# Heterogeneous nuclear ribonucleoprotein C-like 1 (HNRNPCL1), Homo sapiens [O60812]

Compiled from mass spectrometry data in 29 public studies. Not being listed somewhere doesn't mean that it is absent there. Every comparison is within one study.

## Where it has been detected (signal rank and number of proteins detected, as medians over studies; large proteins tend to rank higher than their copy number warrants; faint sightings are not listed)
medulloblastoma [#160 of 7200 (1 study)]
aortic smooth muscle cells [#240 of 5300 (1 study)]
Caki-1 cells [#190 of 2200 (1 study)]
786-O cells [#200 of 1600 (1 study)]
SiHa cells [#250 of 1400 (1 study)]
urinary bladder [#460 of 4600 (1 study)]
C-33 A cells [#270 of 1400 (1 study)]
MAST109 cells [#1100 of 8700 (1 study)]
Mast97 cells [#1200 of 8700 (1 study)]
dermis [#400 of 810 (1 study)]
KCNR cells [#1300 of 8700 (1 study)]
Ishikawa cells [#1900 of 6800 (1 study)]
Caco-2 cells [#2300 of 7100 (2 studies, 1400 to 3200)]
Huh7 cells (Homo sapiens with Severe acute respiratory syndrome coronavirus 2) [#2400 of 7600 (1 study)]
293T cells (Homo sapiens with Severe acute respiratory syndrome coronavirus 2) [#2400 of 7600 (1 study)]
293T cells [#2500 of 7600 (1 study)]
pancreatic neuroendocrine neoplasm [#2400 of 7000 (1 study)]
Calu-3 cells [#2800 of 7400 (1 study)]
iPS cells [#1900 of 3200 (1 study)]
Calu-3 cells (Homo sapiens with Severe acute respiratory syndrome coronavirus 2) [#3000 of 7400 (1 study)]
Caco-2 cells (Homo sapiens with Severe acute respiratory syndrome coronavirus 2) [#3100 of 7400 (1 study)]
dermal microvascular endothelial cells [#3100 of 6700 (2 studies, 2600 to 3700)]
astrocytes (Homo sapiens with Human immunodeficiency virus 1 with Severe acute respiratory syndrome coronavirus 2) [#3000 of 5600 (1 study)]
astrocytes [#3100 of 5600 (1 study)]
U937 cells [#3400 of 6400 (1 study)]
astrocytes (Homo sapiens with Severe acute respiratory syndrome coronavirus 2) [#3200 of 5600 (1 study)]
U1 cells (Homo sapiens with Human immunodeficiency virus 1) [#3600 of 6400 (1 study)]
pericytes [#3600 of 6500 (1 study)]
Huh7 cells [#3900 of 7600 (3 studies, 2400 to 5000)]
pericytes (Homo sapiens with Severe acute respiratory syndrome coronavirus 2) [#3700 of 6500 (1 study)]
pericytes (Homo sapiens with Human immunodeficiency virus 1 with Severe acute respiratory syndrome coronavirus 2) [#3700 of 6500 (1 study)]
Huh7 cells (Homo sapiens with SARS coronavirus) [#3800 of 6500 (1 study)]
A673 cells [#3900 of 6300 (1 study)]
SNU-C5 cells (Homo sapiens with Escherichia coli) [#6300 of 9100 (1 study)]

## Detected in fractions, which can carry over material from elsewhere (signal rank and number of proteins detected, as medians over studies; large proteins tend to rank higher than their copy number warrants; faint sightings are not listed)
HEK293T cells, microsomes [#100 of 6400 (1 study)]
H69AR cells, membranes [#97 of 830 (1 study)]
bronchial epithelial cells, mucus [#480 of 4000 (1 study)]
nasal epithelial cells, mucus [#560 of 4000 (1 study)]

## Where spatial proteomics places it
nuclear body [HEK293 cells]

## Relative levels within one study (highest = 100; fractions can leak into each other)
fractions of HEK293T cells: microsomes 100, REEP5-positive ER membrane vesicles 50, whole 30

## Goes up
large cell neuroendocrine carcinoma vs adenocarcinoma — early-stage non-small cell lung cancer tumours — 1.4× (n=10)

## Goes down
imatinib-resistant ImR vs parental K562, both drug-free — human K562 chronic myeloid leukemia cells and their imatinib-resistant derivative ImR — 1.5× (n=4)

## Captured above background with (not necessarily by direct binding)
ERα-Flag BAR without doxycycline vs with doxycycline (ERα-Flag silenced) — anti-Flag BAR pull-downs from human MCF7-Tet-Off cells with inducible ERα-Flag — 10× (n=3)
ERα BAR vs no-primary-antibody control — BAR pull-downs from human MCF7 cells — 6.1× (n=3)

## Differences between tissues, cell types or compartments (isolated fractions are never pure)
microsomes vs cell lysate — human HEK293T cells expressing cleavable epitope-tagged REEP5 — 3.2× higher (n=3)
microsomes vs cell lysate — human HEK293T cells expressing cleavable epitope-tagged SEC61b — 3.1× higher (n=3)

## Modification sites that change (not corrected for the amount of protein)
S286 phosphorylation (O60812): vvDD-IL2 vaccinia virus infection vs mock — human PANC-1 pancreatic carcinoma cells — 1.5× higher (n=4)
T25 phosphorylation (O60812): 10% serum (10 min) vs untreated — human BT-474 cells — 20× higher (n=4)